Zea mays Zlp (Zeamatin) [P33679]

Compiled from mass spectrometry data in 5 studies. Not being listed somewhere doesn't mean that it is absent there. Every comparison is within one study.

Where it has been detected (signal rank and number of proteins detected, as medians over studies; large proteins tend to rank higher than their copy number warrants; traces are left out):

- root | no. 900 of 5200 (1 study)
- leaf | no. 680 of 1500 (1 study)
- callus | no. 830 of 1400 (1 study)

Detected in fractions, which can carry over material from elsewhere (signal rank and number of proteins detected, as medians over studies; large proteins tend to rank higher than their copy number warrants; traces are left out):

- root apoplast, apoplastic fluid | no. 160 of 1200 (1 study)
- leaf, depleted of abundant proteins | no. 550 of 2100 (1 study)

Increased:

- callus induced from immature embryo (one month) vs immature embryo, in callus induced in culture from immature zygotic embryos of maize Tuxpeño VS-535 vs immature zygotic embryos of maize Tuxpeño VS-535: quantified only in Callus from immature (n=3)